== Yersinia pestis glyA (Serine hydroxymethyltransferase) ==

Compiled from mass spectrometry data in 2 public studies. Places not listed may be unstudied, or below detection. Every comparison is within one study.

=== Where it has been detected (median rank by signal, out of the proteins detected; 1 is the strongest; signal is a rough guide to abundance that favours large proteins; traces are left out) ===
- flea proventriculus (Yersinia pestis with Xenopsylla cheopis): no. 94 of 1300 (1 study)
- cultured cells: no. 200 of 1600 (1 study)

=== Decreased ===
- Yersinia pestis KIM10+ grown in LB broth at 37 °C to mid-exponential phase | hdfR deletion vs wild type, grown at 37 °C | 1.7× (n=5)